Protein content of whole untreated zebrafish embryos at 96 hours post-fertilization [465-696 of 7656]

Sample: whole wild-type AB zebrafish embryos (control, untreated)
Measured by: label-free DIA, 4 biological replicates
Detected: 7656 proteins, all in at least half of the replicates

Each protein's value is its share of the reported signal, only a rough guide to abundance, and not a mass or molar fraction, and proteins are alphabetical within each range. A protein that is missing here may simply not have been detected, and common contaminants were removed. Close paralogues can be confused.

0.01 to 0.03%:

| gene | accession | description |
| --- | --- | --- |
| aars | Q1LVL3 | Alanine--tRNA ligase |
| ABCE1 | Q6TNW3 | ATP-binding cassette sub-family E member 1 |
| adrm1b | Q6NZ09 | Proteasomal ubiquitin receptor ADRM1 |
| agr2 | Q5RZ65 | Anterior gradient protein 2 homolog |
| akr1a1b | Q568L5 | Aldo-keto reductase family 1 member A1-B |
| aldh1l1 | E3NZ06 | 10-formyltetrahydrofolate dehydrogenase |
| ALDH2 | Q6TH48 | Aldehyde dehydrogenase, mitochondrial |
| aldh2a | Q7SXU3 | Aldehyde dehydrogenase 2 |
| aldoca/aldocb | Q4KMC8 | Fructose-bisphosphate aldolase C-A |
| ampd1 | A0A8M6Z0E5 | AMP deaminase |
| and2 | A9JRX1 | Actinodin2 |
| ANX | Q803A1 | Annexin |
| ANXIV | Q804G7 | Annexin |
| apex1 | A0MTA1 | DNA repair nuclease APEX1 |
| appl1 | A0A8M9PV15 | DCC-interacting protein 13-alpha isoform X1 |
| aqp3 | Q803U6 | Aquaporin-3 |
| atp1a1l5 | Q9DEU1 | Sodium/potassium-transporting ATPase subunit alpha |
| atp1b2a | A0A8M9PKU7 | Sodium/potassium-transporting ATPase subunit beta |
| atp6v1al | Q7SY46 | H(+)-transporting two-sector ATPase |
| atp[a]3B | Q6P271 | Sodium/potassium-transporting ATPase subunit alpha |
| b52b12 | Q90XR6 | Claudin |
| bat1 | A2AWA1 | RNA helicase |
| btf3 | A0A8M2BJ50 | Transcription factor BTF3 |
| calr | Q6PE26 | Calreticulin |
| calrl2 | F1Q8W8 | Calreticulin |
| capn3a | A0A8M9PNP6 | Calpain-3 |
| cat | Q9PT92 | Catalase |
| cb167 | F1QJE5 | Protein phosphatase 1G isoform X1 |
| cb180 | A0A0R4IAS2 | Periplakin |
| cb213 | E7F049 | Kinectin 1 |
| cb598 | Q7T337 | fructose-bisphosphatase |
| cb674 | A0A2R8Q650 | Tropomyosin 3 |
| cb718 | Q5BJB9 | Prdx3 protein |
| cbx3 | F1QNF2 | Chromobox homolog 3a (HP1 gamma homolog, Drosophila) |
| ces2 | Q08BF1 | Carboxylic ester hydrolase |
| CHUNP6875 | Q9W792 | T-complex protein 1 subunit alpha |
| ciapin1 | Q6AZB3 | Anamorsin |
| ckmt2 | A8E5J9 | creatine kinase |
| cnbp | E7FCQ0 | CCHC-type zinc finger, nucleic acid-binding protein b |
| cnp | A0A8M3B0U8 | 2',3'-cyclic-nucleotide 3'-phosphodiesterase |
| col11a1a | A0A8M2BA28 | Collagen alpha-1(XI) chain isoform X1 |
| col5a1 | A0A8M9PD17 | Collagen alpha-1(V) chain isoform X1 |
| coro1ca | B0R0D7 | Coronin-1C-A |
| crp | Q0IIP8 | C-reactive protein |
| ddost | Q6NYS8 | Dolichyl-diphosphooligosaccharide--protein glycosyltransferase 48 kDa subunit |
| ddx39b | Q803W0 | RNA helicase |
| DKEY-238C7.11 | Q6P5M5 | ADP-ribosylation factor |
| dnah6 | A0A2R8QB87 | Dynein heavy chain 6, axonemal isoform X2 |
| dpysl2b | A0A8M2B1U6 | Dihydropyrimidinase-related protein 2 isoform X1 |
| eif3b | X1WET9 | Eukaryotic translation initiation factor 3 subunit B |
| eif3d | Q6TH15 | Eukaryotic translation initiation factor 3 subunit D |
| eif3m | Q7T3B0 | Eukaryotic translation initiation factor 3 subunit M |
| eif4b | F1Q8G3 | Eukaryotic translation initiation factor 4B isoform X1 |
| eif6 | Q6ZM19 | Eukaryotic translation initiation factor 6 |
| elavl4 | A0A0R4IEW8 | ELAV-like protein 4 |
| eprs | A0A8M3ARK1 | Bifunctional glutamate/proline--tRNA ligase isoform X1 |
| erp57l1 | Q6NXB9 | Protein disulfide-isomerase |
| evplb | A0A8M1QHN7 | Envoplakin |
| EWSR1 | A0A0B4J1A5 | EWS RNA-binding protein 1a |
| ezrl | Q503E6 | Ezrin a |
| fa11g05 | A1A5X7 | TAF15 RNA polymerase II, TATA box-binding protein (TBP)-associated factor |
| fa13f11 | Q6NWC1 | Vdac1 protein |
| fa14e09 | A0A140LG01 | Myg1 exonuclease |
| fa16e07 | Q6NYJ9 | AP complex subunit beta |
| fa19b06 | Q567G0 | High mobility group protein B3 |
| fa22e07 | Q6NX10 | ADP/ATP translocase |
| fa95a02 | Q6PC90 | 40S ribosomal protein S12 |
| fa95c01 | Q7ZYX4 | Chaperonin-containing TCP1, subunit 6A (zeta 1) |
| fa96a05 | E7F5V5 | Actinodin1 |
| fabp1b.1 | Q4VBT1 | Fatty acid binding protein 1-B.1 |
| fabp2 | A0A8M2BI88 | Fatty acid-binding protein, intestinal isoform X1 |
| fahd2a | A0A8M9QDP1 | Fumarylacetoacetate hydrolase domain-containing protein 2A isoform X1 |
| fat1a | A0A8M9PRG7 | Protocadherin Fat 1 isoform X1 |
| fb13c07 | Q9DGI4 | Sodium/potassium-transporting ATPase subunit beta |
| fb19a06 | F1QFJ8 | Heterogeneous nuclear ribonucleoprotein H1,-like |
| fb24b05 | Q803L1 | Dihydrolipoyl dehydrogenase |
| fb38f06 | F1QEY8 | D-3-phosphoglycerate dehydrogenase |
| fb39h07 | F1R3J9 | Protein arginine N-methyltransferase 1 |
| fb72d01 | A0A2R8QTX4 | ELAV-like protein |
| fb94b12 | A0JMJ1 | Scinderin like a |
| fb95d11 | Q7ZV07 | Dolichyl-diphosphooligosaccharide--protein glycosyltransferase subunit 2 |
| fc05d09 | Q6P2B0 | VAMP (vesicle-associated membrane protein)-associated protein B and C |
| fc19d01 | Q6P2T1 | U1 small nuclear ribonucleoprotein A |
| fh | Q7SX99 | Fumarate hydratase, mitochondrial |
| fi03d03 | F1Q883 | 6-phosphogluconate dehydrogenase, decarboxylating |
| fk70a07 | Q2LEK1 | Cytoplasmic dynein 1 heavy chain 1 |
| fkbp2 | A9JSW0 | peptidylprolyl isomerase |
| flna | A0A0R4IUS4 | Filamin C, gamma a (actin-binding protein 280) |
| flna | A0A8M9PT53 | Filamin-A isoform X1 |
| fubp1 | A0A8M3AZ76 | Far upstream element-binding protein 1 isoform X4 |
| gamt | Q71N41 | Guanidinoacetate N-methyltransferase |
| gars | A0A8M6YVR9 | Glycine--tRNA ligase |
| gnb1 | Q6PH57 | Guanine nucleotide-binding protein G(I)/G(S)/G(T) subunit beta-1 |
| HBP | A0A8M2BDG6 | High density lipoprotein-binding protein a |
| hm:zeh0659 | Q6DGE4 | 5,6-dihydroxyindole-2-carboxylic acid oxidase precursor |
| hm:zeh1094 | Q6NWK3 | RAN-binding protein 1 |
| hnrnpc | A0A8M9Q728 | Heterogeneous nuclear ribonucleoprotein C isoform X1 |
| hnrpa1 | Q803K3 | Heterogeneous nuclear ribonucleoprotein A1 |
| hnrpk | F1QWB4 | Heterogeneous nuclear ribonucleoprotein K |
| hnrpl | A0A8M9PX80 | Heterogeneous nuclear ribonucleoprotein L isoform X1 |
| hyou1 | Q7ZUW2 | Hypoxia up-regulated protein 1 |
| id:ibd1201 | Q6PH75 | Cathepsin B |
| ik:tdsubc_2c6 | Q7ZUY0 | Protein SET |
| im:2639158 | E7F3I8 | RNA helicase |
| im:7138781 | Q5CZQ1 | Tyrosine 3-monooxygenase/tryptophan 5-monooxygenase activation protein, epsilon polypeptide 2 |
| im:7139709 | A0A8M1NUG4 | Myomesin 1a |
| im:7140796 | A3KMS0 | DNA replication licensing factor MCM6 |
| im:7140950 | F8W428 | Cullin-4B |
| im:7145237 | A0A2R8RK22 | Calcium-transporting ATPase |
| klhl31 | Q6Q7X9 | Kelch-like protein 31 |
| lcp1 | Q6P698 | Plastin-2 |
| LOC100330916 | A0A8M9Q0M9 | Uncharacterized protein LOC100330916 isoform X2 |
| LOC100537277 | A0A8M1RTN6 | Collagen alpha-2(IX) chain-like isoform X1 |
| LOC108179059 | F1RDT4 | ATPase H+-transporting V1 subunit E1a |
| LOC108181627 | A3KPR4 | Histone H4 |
| LOC564755 | A0A8M3B5E8 | L-rhamnose-binding lectin CSL3 |
| magoh | Q566Y8 | Protein mago nashi homolog |
| man2b1 | A0A8M2BH83 | Alpha-mannosidase |
| map4l | E7FBI2 | Microtubule-associated protein |
| mdh1b | Q7ZSY2 | Malate dehydrogenase |
| mtarc1 | Q58EJ9 | Mitochondrial amidoxime-reducing component 1 |
| mthfd1 | Q7ZVV5 | C-1-tetrahydrofolate synthase, cytoplasmic |
| murc | Q5PQY9 | Muscle-related coiled-coil protein |
| mybpc2b | A0A8M1N4T5 | Myosin-binding protein C, fast-type |
| myh9a | A0A8M1NEM1 | Myosin-9 |
| nap1l1 | A0A8M2BJ13 | Nucleosome assembly protein 1-like 1 isoform X1 |
| nccrp1 | Q568V3 | F-box only protein 50 |
| ndrg1a-2 | Q6A3P5 | N-myc downstream regulated gene 1 protein, ndrg1 |
| npc2 | Q9DGJ3 | NPC intracellular cholesterol transporter 2 |
| ns:zf-e359 | Q68EK6 | Matn3a protein |
| nudt21 | Q7T3C6 | Cleavage and polyadenylation specificity factor subunit 5 |
| ogt.2 | A0A0R4IVJ0 | UDP-N-acetylglucosamine--peptide N-acetylglucosaminyltransferase 110 kDa subunit |
| pcna | Q9PTP1 | Proliferating cell nuclear antigen |
| pdip5 | Q803F3 | Protein disulfide-isomerase A6 |
| pfn2l | Q6AZA1 | Profilin |
| pgi-1 | Q8QFU2 | Glucose-6-phosphate isomerase |
| phb2 | Q6PC13 | Prohibitin |
| pleca | A0A8M9PRN8 | Plectin isoform X1 |
| pls3 | Q6DG81 | Plastin-3 |
| Ppp2ca | Q567Y8 | Serine/threonine-protein phosphatase |
| pqbp1l | Q6DH51 | Polyglutamine binding protein 1-like |
| prp19 | Q7ZV92 | Pre-mRNA-processing factor 19 |
| psma2 | B3DG31 | Proteasome subunit alpha type |
| psmb1 | Q6DRF3 | Proteasome subunit beta type-1 |
| puf60b | Q6IQE0 | Poly(U)-binding-splicing factor PUF60-B |
| PYCa | A0A0R4IFJ4 | Pyruvate carboxylase |
| rap1b | Q6TEN1 | Ras-related protein Rap-1b |
| rhoab/rhoaa | Q6DHM9 | Rho-related GTP-binding protein RhoA-B |
| Rpb4 | Q9PT95 | Retinol binding protein |
| rpe65a | Q6PBW5 | Retinoid isomerohydrolase |
| rplp2l | A7E2K4 | Large ribosomal subunit protein P2 |
| rps24 | A0A8M2B343 | 40S ribosomal protein S24 |
| sae1 | Q6IQS6 | SUMO-activating enzyme subunit 1 |
| sdha | Q7ZVF3 | Succinate dehydrogenase [ubiquinone] flavoprotein subunit, mitochondrial |
| serpina1 | A0A8N7V0N1 | Serine proteinase inhibitor, clade A, member 1 isoform X1 |
| sfrs2 | Q7ZV13 | Serine and arginine-rich-splicing factor 2a |
| si:ch211-122i22.4 | E7FC32 | Tubulin beta chain |
| si:ch211-202f3.3 | A0A8M6Z1T3 | Calpain-1 catalytic subunit |
| si:ch73-189n23.1 | A7YYA1 | Si:ch73-189n23.1 protein |
| si:dkey-194c21.3 | Q7ZUC9 | SH3 domain binding glutamic acid-rich protein like 3 |
| si:dkey-24b15.4 | A0A0R4IVY2 | Insulin-like growth factor 2 mRNA-binding protein 2b |
| snd1 | Q7ZT42 | Staphylococcal nuclease domain-containing protein 1 |
| Snrpn | Q9I9E5 | Small nuclear ribonucleoprotein-associated protein |
| TAGLN | Q6TGT5 | Transgelin |
| tenw | F1QSR3 | Tenascin N |
| tgfbi | Q7T1R2 | Transforming growth factor-beta-induced protein ig-h3 |
| tma7 | Q05AK9 | Translation machinery-associated protein 7 |
| tpp1 | F8W2M8 | Tripeptidyl-peptidase 1 |
| tuba8l | Q6NWI0 | Tubulin alpha chain |
| TXN | Q7ZUI4 | Thioredoxin |
| tyr | A0A8M1PAD4 | Tyrosinase precursor |
| UBE2L3 | A2BIR4 | Ubiquitin-conjugating enzyme E2 L3 |
| ubxn1 | Q6NXA9 | UBX domain-containing protein 1 |
| wu:fa12a02 | Q6PBR5 | V-type proton ATPase subunit G |
| wu:fa12h07 | Q8AYB9 | Dolichyl-diphosphooligosaccharide--protein glycosyltransferase subunit 1 |
| wu:fa20d10 | Q6NYQ7 | proton-translocating NAD(P)(+) transhydrogenase |
| wu:fa93f05 | Q6Q416 | 60S ribosomal protein L23a |
| wu:fb15e01 | A4IGC2 | Gelsolin |
| wu:fb17f11 | Q7ZTI0 | Lupus La protein |
| wu:fb18c11 | Q6PBI0 | Succinate--CoA ligase |
| wu:fb33g04 | Q9I9E6 | Trifunctional purine biosynthetic protein adenosine-3 |
| wu:fb34a06 | Q6NV07 | DNA replication licensing factor MCM5 |
| wu:fb40d10 | Q802Z5 | Non-POU domain-containing octamer-binding protein |
| wu:fb73g02 | A0A0R4IMP0 | Splicing factor U2AF subunit |
| wu:fb74b01 | E7EZ90 | Thimet oligopeptidase 1 |
| wu:fb80c09 | A0A8M6YXH1 | Sarcalumenin |
| wu:fc05g05 | Q8JHG7 | T-complex protein 1 subunit eta |
| wu:fc52f04 | A0A0H2UKW6 | A kinase (PRKA) anchor protein 8-like |
| wu:fi16g01 | Q7ZVP2 | RAB5C, member RAS oncogene family |
| wu:fi35e01 | Q7ZW04 | S-adenosylmethionine synthase |
| wu:fi35e06 | Q803R9 | aldehyde dehydrogenase (NAD(+)) |
| wu:fj45g11 | Q7ZZ76 | Flotillin |
| wu:fj47h12 | Q561T4 | Aminopeptidase-like 1 |
| wu:fq25a07 | B8JLR6 | Glutamate receptor |
| x | Q6IQD0 | Proteasome subunit beta |
| ywhaq | Q7ZUM0 | 14-3-3 protein theta |
| zehn2383 | Q5U3U1 | NSFL1 cofactor p47 |
| zgc:103440 | B8JKI0 | PEST proteolytic signal-containing nuclear protein |
| zgc:110372 | A4JYK9 | IgLON family member 5 precursor |
| zgc:110380 | Q568D0 | Histone H1-like |
| zgc:110551 | Q503J3 | Thymopoietin b |
| zgc:110766 | Q5BJ17 | Elongation factor Tu |
| zgc:111896 | Q8JHJ3 | Splicing factor U2AF 35 kDa subunit |
| zgc:112106 | Q5XTN7 | Crystallin, gamma S3 |
| zgc:112318 | Q502C8 | Peroxiredoxin-5 |
| zgc:113456 | Q4V9E0 | Fibromodulin-like precursor |
| zgc:114044 | Q4V918 | Proteasome subunit alpha type |
| zgc:114051 | Q4V914 | Core histone macro-H2A |
| zgc:114181 | A0A8M1P6T9 | Uncharacterized protein LOC619255 precursor |
| zgc:158138 | A3KMH5 | enoyl-CoA hydratase |
| zgc:55818 | F1QK93 | 26S proteasome non-ATPase regulatory subunit 1 |
| zgc:56176 | Q7ZV77 | Proteasome subunit alpha type |
| zgc:56317 | Q7ZUZ2 | Actin related protein 1, centractin |
| zgc:56363 | F1Q5K3 | Sarcosine dehydrogenase |
| zgc:56380 | Q6NV33 | Isocitrate dehydrogenase |
| zgc:63674 | F1Q713 | Sorbitol dehydrogenase |
| zgc:63995 | Q7T3B1 | 26S protease regulatory subunit 7 |
| zgc:64175 | Q7T2A0 | Transformer 2 alpha homolog |
| zgc:65867 | Q6NYV1 | 26S proteasome non-ATPase regulatory subunit 3 |
| zgc:73147 | Q6PC16 | NADH dehydrogenase [ubiquinone] 1 beta subcomplex subunit 10 |
| zgc:73360 | Q6PBK9 | Peroxiredoxin-6 |
| zgc:77043 | Q90X40 | DNA polymerase delta subunit 2 |
| zgc:77126 | Q6P0K4 | Sialic acid synthase |
| zgc:77130 | Q7ZTZ4 | Fibrillarin |
| zgc:77139 | Q6P0I2 | Proteasome subunit alpha type |
| zgc:77176 | Q7ZUI0 | 60S ribosomal protein L5 |
| zgc:77702 | Q6P6F0 | Small ribosomal subunit protein eS17 |
| zgc:86647 | A0A2R8QPC9 | Isocitrate dehydrogenase |
| zgc:86794 | Q568E7 | Uncharacterized protein LOC550490 |
| zgc:92209 | Q5RKM2 | NADH-ubiquinone oxidoreductase 75 kDa subunit, mitochondrial |
| zgc:92909 | Q9I9P6 | Syntaxin-1B |
| znf280d | A0A8M2BDY8 | Zinc finger protein 280C isoform X1 |